**Os12g0569300 protein (Os12g0569300) in Oryza sativa [Q0IMH3]**

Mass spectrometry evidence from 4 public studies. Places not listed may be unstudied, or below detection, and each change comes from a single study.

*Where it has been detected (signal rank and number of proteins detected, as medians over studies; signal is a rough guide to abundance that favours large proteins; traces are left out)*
- cultured cells	#250 of 1900 (1 study)
- seed	#930 of 6000 (1 study)
- leaf	#1300 of 7700 (2 studies, 400 to 2200)
- seedling	#1200 of 4200 (1 study)

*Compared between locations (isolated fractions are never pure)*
- Oryza sativa; seed vs leaf: 3.1× higher (n=3)